Title: Nlgn3 Neuroligin-3 in Mus musculus [Q8BYM5]

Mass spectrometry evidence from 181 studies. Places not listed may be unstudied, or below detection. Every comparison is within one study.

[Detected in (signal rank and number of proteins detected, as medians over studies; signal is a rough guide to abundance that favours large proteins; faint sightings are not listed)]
- dentate gyrus | no. 800 of 3800 (2 studies, 470 to 1100)
- hippocampal neurons | no. 1200 of 7300 (2 studies, 970 to 1400)
- medial prefrontal cortex | no. 790 of 2400 (1 study)
- hypothalamus | no. 1200 of 5000 (8 studies, middle half 1100 to 1400)
- hippocampus | no. 1100 of 4300 (40 studies, middle half 890 to 1400)
- cerebrospinal fluid | no. 740 of 1900 (4 studies, 580 to 1200)
- brain | no. 1300 of 5200 (38 studies, middle half 920 to 1800)
- cerebral cortex | no. 1400 of 5000 (13 studies, middle half 1200 to 1600)
- prefrontal cortex | no. 1500 of 5600 (4 studies, 1000 to 1800)
- corpus callosum | no. 1500 of 5100 (2 studies, 1100 to 1800)
- frontal cortex | no. 1500 of 5400 (2 studies, 1400 to 1700)
- cortical neurons | no. 1500 of 4900 (7 studies, 420 to 4200)
- olfactory bulb | no. 1300 of 3600 (3 studies, 1200 to 1900)
- neural retina | no. 1700 of 6200 (2 studies, 1400 to 2100)
- striatum | no. 1600 of 5400 (8 studies, middle half 1100 to 2000)
- midbrain | no. 1600 of 5100 (1 study)
- cortico-hippocampal neurons | no. 1400 of 3800 (1 study)
- mixed forebrain culture | no. 1300 of 3300 (1 study)
- embryonic cerebral cortex | no. 1900 of 6200 (2 studies, 1500 to 2200)
- hippocampal slice culture | no. 1100 of 1800 (1 study)
- cortex | no. 1700 of 4200 (3 studies, 1100 to 1700)
- dentate gyrus granule cell layer | no. 1600 of 3700 (1 study)
- primary neurons | no. 2600 of 9200 (1 study)
- brainstem | no. 1900 of 5000 (2 studies, 880 to 3000)
- thalamus | no. 2600 of 8800 (1 study)
- cultured hippocampal neurons | no. 1900 of 4400 (1 study)
- cerebellum | no. 2200 of 5700 (8 studies, middle half 1800 to 2400)
- retina | no. 2100 of 4600 (8 studies, middle half 1800 to 2200)
- hippocampal CA pyramidal cell layer | no. 1900 of 3800 (1 study)
- spinal cord | no. 2300 of 5300 (2 studies, 1300 to 3200)
- forearm bone | no. 3000 of 6400 (1 study)
- embryo head | no. 3500 of 7400 (1 study)
- cortical neurons (Mus musculus with West Nile virus) | no. 3100 of 4800 (1 study)
- neural stem cells | no. 3600 of 6500 (2 studies, 2700 to 4400)
- spinal cord stem cell cultures | no. 3400 of 4900 (1 study)
- dorsal root ganglion | no. 6000 of 8800 (2 studies, 5300 to 6700)

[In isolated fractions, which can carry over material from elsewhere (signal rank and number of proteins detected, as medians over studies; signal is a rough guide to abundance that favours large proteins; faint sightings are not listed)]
- primary neurons, secretome | no. 27 of 97 (1 study)
- hippocampus, FACS-sorted mossy fiber synaptosomes | no. 420 of 2400 (1 study)
- cerebral cortex, synaptoneurosomes | no. 670 of 5500 (2 studies, 650 to 690)
- cortical cultures, culture medium (Mus musculus with Human alphaherpesvirus 1) | no. 460 of 2600 (1 study)
- forebrain, integral membranes | no. 440 of 1900 (1 study)
- cortical cultures, culture medium | no. 500 of 2500 (1 study)
- striatum, synaptic membranes | no. 580 of 3000 (1 study)
- brain, extracellular vesicles | no. 570 of 2900 (2 studies, 510 to 640)
- hippocampus, synaptosomes | no. 750 of 4900 (4 studies, 690 to 880)
- striatum, synaptosomes | no. 960 of 7800 (1 study)
- brain, membranes | no. 710 of 3900 (3 studies, 550 to 770)
- cerebral cortex, synaptosomes | no. 940 of 6400 (2 studies, 920 to 970)
- prefrontal cortex, synaptic membranes | no. 670 of 3100 (1 study)
- hippocampus, synaptic membranes | no. 680 of 2900 (1 study)
- retina, membranes | no. 830 of 4200 (1 study)
- frontal cortex, synaptosomes | no. 750 of 3100 (1 study)
- hippocampus, P2 membrane fraction | no. 740 of 2900 (1 study)
- striatum synaptosomes, synaptosomes | no. 740 of 2500 (1 study)
- synaptosomes | no. 810 of 3000 (1 study)
- inferior colliculus, synaptosome-enriched P2 fraction | no. 1300 of 4700 (1 study)
- cerebral cortex, cytosol | no. 1900 of 8200 (1 study)
- hippocampus, cytosol | no. 2200 of 7800 (1 study)

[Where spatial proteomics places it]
- plasma membrane | cortical neurons

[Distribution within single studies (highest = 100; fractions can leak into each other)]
- brain 100, liver 9, kidney 6
- brain 100, liver 9, kidney 8
- brain 100
- dorsal spinal cord 100, dorsal root ganglion 21
- fractions of neural stem cells: nucleus 100, whole 61, cytosol 38

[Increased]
- pexidartinib (PLX3397) microglia depletion vs untreated control — cerebrospinal fluid of 3-month-old C57BL/6J mice — 2.4× (n=9)
- 3xTg-AD vs non-transgenic, both vehicle-treated, at circadian time CT14 — hippocampal tissue of adult mice — 1.9× (n=4)
- E15.5 vs E14 — neocortex lysate of CD-1 mice — 2.1× (n=3)

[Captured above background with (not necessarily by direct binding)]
- anti-MYT1L pull-down vs IgG control, in wild-type mice — immunoprecipitates from brain hemispheres of newborn (P0) mice — 2.9× (n=3)
- light irradiation (100 mA) vs no light — biotin-labeled proteins enriched from mouse cerebellum after in vivo photo-proximity labeling with GRID2 nanobody Nb381-DBF and labeling reagent 2 — 2.6× (n=2)
- light irradiation (50 mA) vs 0 mA — biotin-labeled proteins enriched from mouse cerebellum after in vivo photo-proximity labeling with GRID2 nanobody Nb381-DBF and labeling reagent 2 — 2.8× (n=2)
- light irradiation (100 mA) vs no light — biotin-labeled proteins enriched from mouse cerebellum after in vivo photo-proximity labeling with GRID2 nanobody Nb381-DBF and labeling reagent 3 (Hyd-PEG4-dBt) — 4.3× (n=2)
- light irradiation (50 mA) vs no light — biotin-labeled proteins enriched from mouse cerebellum after in vivo photo-proximity labeling with GRID2 nanobody Nb381-DBF and labeling reagent 3 (Hyd-PEG4-dBt) — 3× (n=2)
- anti-IgLON5 antibody-induced IgLON5 cluster proximity labeling vs control IgG labeling — primary hippocampal neurons from wild-type neonatal mice cultured to DIV12, biotinylated by antibody-guided proximity labeling — 3.4× (n=4)
- anti-α1 IP vs anti-Gria2/3 control IP — immunoprecipitates from mouse hippocampus extract — 35× (n=4)
- anti-α5 IP vs anti-Gria2/3 control IP — immunoprecipitates from mouse hippocampus extract — 5.6× (n=4)
- anti-Neuroligin 2 IP vs anti-Gria2/3 control IP — immunoprecipitates from mouse hippocampus extract — 14× (n=4)
- anti-α1 IP vs anti-Gria2/3 control IP — immunoprecipitates from mouse olfactory bulb extract — 89× (n=4)
- anti-α5 IP vs anti-Gria2/3 control IP — immunoprecipitates from mouse olfactory bulb extract — 12× (n=4)
- anti-Neuroligin 2 IP vs anti-Gria2/3 control IP — immunoprecipitates from mouse olfactory bulb extract — 24× (n=4)
- wild-type Cplx4 peptide pull-down vs SNARE-binding-deficient mutant Cplx4 peptide pull-down — Cplx4 peptide affinity purifications from detergent extracts of adult mouse retina — 2.8× (n=6, technical repeats)
- anti-DDX41 pull-down from wild-type vs IgG control pull-down — anti-DDX41 or IgG immunoprecipitates from mouse retina — 86× (n=4)

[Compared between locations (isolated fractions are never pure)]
- brain capillary fraction vs whole brain lysate — Mus musculus — 3.9× lower (n=4)
- isolated brain endothelial cells vs full brain tissue — Mus musculus — quantified only in Full brain (n=4)
- cerebellum vs hippocampus, males — Mus musculus synaptic membranes — 2.2× lower (n=4)
- cerebellum vs frontal cortex — Mus musculus — 1.6× lower (n=8)
- dorsal spinal cord vs dorsal root ganglia — Mus musculus — 4.8× higher (n=6)
- kidney vs brain — Mus musculus — 17× lower (n=2)
- kidney vs brain — Mus musculus — 13× lower (n=2)
- liver vs brain — Mus musculus — 11× lower (n=2)
- liver vs brain — Mus musculus — 12× lower (n=2)
- nucleus vs whole cell input — mouse neural stem cells — 1.6× higher (n=4)
- nucleus vs cytosol — mouse neural stem cells — 2.4× higher (n=4)